Mtatp6 ATP synthase F(0) complex subunit a in Mus musculus

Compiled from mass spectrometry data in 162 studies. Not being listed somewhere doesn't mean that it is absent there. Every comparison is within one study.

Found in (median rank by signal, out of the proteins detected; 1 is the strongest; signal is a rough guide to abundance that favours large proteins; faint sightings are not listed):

- primary neurons  no. 550 of 9200 (1 study)
- skeletal muscle fibers  no. 430 of 1800 (1 study)
- soleus muscle  no. 930 of 5000 (3 studies, 550 to 2400)
- gastric epithelial cells  no. 1100 of 4400 (1 study)
- heart  no. 1100 of 4600 (17 studies, middle half 480 to 1600)
- brain endothelial cells  no. 1300 of 5500 (3 studies, 870 to 1700)
- cardiomyocytes  no. 740 of 1800 (3 studies, 310 to 2300)
- cultured microglia  no. 1500 of 7000 (1 study)
- reprogrammed hepatocytes  no. 1100 of 3800 (1 study)
- cerebral cortex  no. 1500 of 7000 (5 studies, 860 to 5000)
- calvarial osteoblasts  no. 1400 of 4800 (1 study)
- skeletal muscle  no. 1200 of 3300 (7 studies, 350 to 3800)
- gastrocnemius muscle  no. 1300 of 4100 (3 studies, 690 to 1700)
- spinal cord macrophages  no. 2000 of 8400 (1 study)
- tibialis anterior muscle  no. 1100 of 2500 (2 studies, 860 to 1400)
- mixed forebrain culture  no. 1400 of 3300 (1 study)
- left ventricle  no. 1800 of 4800 (3 studies, 1300 to 2400)
- corpus callosum  no. 2000 of 5100 (2 studies, 720 to 3300)
- T cells  no. 2200 of 6100 (1 study)
- hepatocytes  no. 2100 of 5400 (4 studies, 1200 to 2200)
- colon  no. 2300 of 6200 (2 studies, 1400 to 3200)
- kidney  no. 2200 of 5200 (14 studies, middle half 1400 to 2700)
- embryonic fibroblasts  no. 2500 of 6600 (4 studies, 700 to 4400)
- brown adipose tissue  no. 2200 of 4700 (2 studies, 2100 to 2200)
- cortico-hippocampal neurons  no. 1900 of 3800 (1 study)
- pancreas  no. 2700 of 7400 (2 studies, 2500 to 2900)
- right ventricle  no. 2300 of 4800 (2 studies, 1900 to 2700)
- hippocampus  no. 2200 of 4500 (9 studies, middle half 1500 to 2400)
- liver  no. 2500 of 5400 (25 studies, middle half 1600 to 3300)
- natural killer cells  no. 2400 of 4600 (1 study)
- striatum  no. 3100 of 7800 (1 study)
- glomerulus  no. 2300 of 4200 (1 study)
- pancreatic cancer cells  no. 3000 of 7100 (1 study)
- neuroblastoma tumor  no. 3200 of 8200 (2 studies, 3200 to 3300)
- dorsal root ganglion  no. 3200 of 7900 (3 studies, 2100 to 4400)
- retina  no. 2600 of 4800 (3 studies, 780 to 2600)
- podocytes  no. 2200 of 3500 (1 study)
- hypothalamus  no. 3200 of 7100 (3 studies, 1600 to 3900)
- thalamus  no. 3700 of 8800 (1 study)
- pancreatic islets  no. 3600 of 8500 (2 studies)
- cardiac outflow tract  no. 3200 of 6200 (1 study)
- round spermatids  no. 3000 of 5200 (1 study)
- cortical neurons  no. 3000 of 5400 (3 studies, 1600 to 5800)
- embryonic stem cells  no. 2900 of 4500 (3 studies, 910 to 3800)
- RAW264.7 cells  no. 3000 of 4900 (1 study)
- hippocampal neurons  no. 3900 of 8000 (1 study)
- Ba/F3 cells  no. 3100 of 4900 (1 study)
- diaphragm  no. 3600 of 6100 (1 study)
- microglia  no. 4200 of 8500 (2 studies, 2500 to 6000)
- thoracic aorta  no. 4100 of 7900 (1 study)
- intestine  no. 3400 of 5300 (2 studies, 1300 to 5600)
- large intestine  no. 4100 of 7300 (1 study)
- Th2 cells  no. 4000 of 7100 (1 study)
- kidney tubules  no. 3900 of 6600 (1 study)
- hepatoma cells  no. 4500 of 8600 (1 study)
- glomeruli  no. 4800 of 9700 (1 study)
- spleen  no. 4700 of 8600 (3 studies, 3900 to 5700)
- small intestine  no. 4200 of 6900 (1 study)
- adipose tissue  no. 4200 of 6500 (1 study)
- ovary  no. 4700 of 7900 (1 study)
- testis  no. 5400 of 9500 (2 studies, 3800 to 7100)
- blood progenitor cells  no. 5200 of 8300 (1 study)
- stomach  no. 4900 of 7100 (1 study)

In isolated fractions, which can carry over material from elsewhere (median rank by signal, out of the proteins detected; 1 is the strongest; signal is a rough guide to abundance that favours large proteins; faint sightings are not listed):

- liver, membranes  no. 120 of 1600 (1 study)
- heart, membranes  no. 440 of 2700 (1 study)
- cortical neuron soma, soma  no. 740 of 5800 (1 study)
- cerebral cortex, synaptosomes  no. 950 of 8100 (1 study)
- hippocampus, synaptosomes  no. 990 of 8100 (1 study)
- brain, synaptic vesicles  no. 840 of 3100 (1 study)
- liver, cytoplasm  no. 1500 of 6600 (1 study)
- gastrocnemius muscle, soluble fraction  no. 1200 of 4300 (1 study)

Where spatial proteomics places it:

- mitochondrion  liver

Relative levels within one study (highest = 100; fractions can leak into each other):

- BV-2 cells 100, cultured microglia 56, microglia 14
- heart 100, brain 92, skeletal muscle 40, large intestine 28, down to lung 10
- fractions of 4T1 cells: motile vesicles 100, 2800 g pellet 92, blebbisomes 65, large extracellular vesicles 11

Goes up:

- LPS and IL-4 (24 h) vs naive [CD19+ B cells sorted from lymph nodes of adult C57BL/6 mice]: 4.7x (n=3)
- anti-CD40 + IL-4 (40 h) vs naive [B cells purified from lymph nodes of adult C57BL/6 mice]: 11x (n=3)
- anti-IgM (40 h) vs naive [B cells purified from lymph nodes of adult C57BL/6 mice]: 2.8x (n=3)
- anti-IgM + anti-CD40 + IL-4 (40 h) vs naive [B cells purified from lymph nodes of adult C57BL/6 mice]: 9.5x (n=3)
- anti-IgM + IL-4 (40 h) vs naive [B cells purified from lymph nodes of adult C57BL/6 mice]: 12x (n=3)
- 5 uM corticosterone (24 h) vs medium control [mouse brain endothelial bEnd.3 cells]: 1.6x (n=5)
- LPS plus dexamethasone vs LPS alone (24 h) [bone marrow-derived macrophages differentiated in vitro with M-CSF from C57BL/6J mice]: 1.6x (n=4)
- 4 weeks vs 1 week of age [brain of C57BL/6J mice]: 2.1x (n=9)
- CD3/CD28 activation for 24 h vs non-stimulated, empty vector [primary CD4+ T cells from mice transduced with an empty vector]: 2x (n=4)
- CD3/CD28 activation for 48 h vs non-stimulated, empty vector [primary CD4+ T cells from mice transduced with an empty vector]: 1.8x (n=4)
- Lrrc58 siRNA B vs scramble siRNA [primary hepatocytes isolated from mouse liver, cultured]: 1.5x (n=5)
- 4 weeks vs 1 week of age [kidney of C57BL/6J mice]: 2.5x (n=10)
- 450 mOsm/l medium vs 350 mOsm/l control, both at 37 °C [quiescent primary lung fibroblasts from mice, grown to confluence in culture]: 1.4x (n=2)
- cold (5 °C) vs thermoneutral (30 °C), 3 weeks [subcutaneous white adipose tissue of male C57BL/6J mice]: 1.6x (n=5)

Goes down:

- CRM12 C. rodentium-attached cells (6 dpi) vs uninfected [EpCAM+ colonic epithelial cells sorted from distal colon of C57BL/6 mice]: 1.5x (n=3)
- Usp30 knockout vs wild type, IL-2 maintained [in vitro activated cytotoxic T lymphocytes from mouse, maintained in IL-2]: quantified only in WT IL-2 (n=4)
- Usp30 knockout vs wild type, both restimulated with anti-CD3 for 4.5 h [in vitro activated cytotoxic T lymphocytes from mouse, maintained in IL-2]: quantified only in WT TCR 4.5 h (n=4)
- Lrpprc knockout vs control at 7 weeks of age [Percoll-purified mitochondria from hearts of mice]: 2.8x (n=4)
- unilateral ureteral obstruction vs sham operation [kidney of adult mice]: 3x (n=5)
- Apc/Smad4 intestinal cancer cachexia vs wild-type littermates, females [liver of C57BL/6N-background mice]: 1.3x (n=2)
- CDAHFD vs regular chow [liver of mice]: 1.6x (n=6)
- hepatocyte Tsc1 knockout with RagA GTP vs wild type [livers of adult female mice after 24 h fasting]: 1.6x (n=4)
- advanced NASH (fibrotic) vs normal [liver of mice]: 2.8x (n=8)
- liver-specific Lonp1 knockout vs wild type [liver of mice]: 1.7x (n=3)
- hepatocyte-specific Atg7 knockout vs control [cytoplasmic fraction of livers from 3-month-old C57BL/6 mice]: 2.8x
- hepatocyte Atg7 knockout with p62 S351A vs control [cytoplasmic fraction of livers from 3-month-old C57BL/6 mice]: 2.9x
- C26 tumour-bearing cachexia vs PBS control, both vehicle-treated [liver of adult male CD2F1 mice]: 1.5x (n=4)
- 14-week-old vs 4-week-old females [paw skin (dermis and epidermis) of C57BL/6J mice]: 3.2x (n=4)
- old (20 months) vs young (3 months) [right ventricle of male C57BL/6J mice]: 2x (n=5)
- Tekt5 knockout vs wild type [epididymal spermatozoa of adult C57BL/6J mice]: quantified only in wild type (n=3)

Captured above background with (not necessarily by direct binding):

- LysoTag lysosome IP vs mock IP, VPS35 D620N [anti-HA pull-downs from immortalized mouse embryonic fibroblasts]: quantified only in D620N lysosome IP (n=6)
- PSD95 intrabody-TurboID vs control TurboID, wild-type mice, 1 month [biotinylated proteins captured from hippocampal CA1 pyramidal neurons of mice]: 3.9x (n=4)
- PSD95 intrabody-TurboID vs control TurboID, AppNL-G-F mice, 1 month [biotinylated proteins captured from hippocampal CA1 pyramidal neurons of mice]: 4.2x (n=4)

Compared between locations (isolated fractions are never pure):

- MoVes vs small EVs [extracellular vesicles from mouse 4T1 breast cancer cells]: quantified only in MoVes (n=3)
- MoVes vs large EVs [extracellular vesicles from mouse 4T1 breast cancer cells]: 7.1x higher (n=3)